## ZMO1325 Nucleotide-binding protein ZMO1325, Zymomonas mobilis

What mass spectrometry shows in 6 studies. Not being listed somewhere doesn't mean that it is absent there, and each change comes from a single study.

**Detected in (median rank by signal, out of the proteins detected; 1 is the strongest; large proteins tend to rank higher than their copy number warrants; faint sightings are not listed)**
  cultured cells  #1000 of 1600 (5 studies, 960 to 1000)

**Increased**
  cell pellets of Zymomonas mobilis ZM4 expressing Caulobacter crescentus glycosyl hydrolase GH3; cellobiose-adapted growth vs glucose growth: 3.6-fold (n=3)
  extracellular fraction (culture supernatant) of Zymomonas mobilis ZM4 expressing Caulobacter crescentus glycosyl hydrolase GH3; cellobiose-adapted growth vs glucose growth: 3.1-fold (n=3)
  anaerobic minimal-medium cultures of Zymomonas mobilis ZM4 grown on glucose; 6 h vs first sample during ammonium-limited shift to N2 fixation: 2-fold (n=3)
  Zymomonas mobilis ZM4 cultures grown anaerobically; 0.3 M ethanol vs untreated minimal medium: 1.6-fold (n=3)
  Zymomonas mobilis ZM4 cultures grown anaerobically; 0.6 M ethanol vs untreated minimal medium: 1.9-fold (n=3)
  Zymomonas mobilis ZM4 cultures grown anaerobically; 0.8 M ethanol vs untreated minimal medium: 2-fold (n=3)
  Zymomonas mobilis ZM4 cultures grown anaerobically; 0.1 M isobutanol vs untreated minimal medium: 1.6-fold (n=4)
  Zymomonas mobilis ZM4 cultures grown anaerobically; 0.15 M isobutanol vs untreated minimal medium: 2.6-fold (n=4)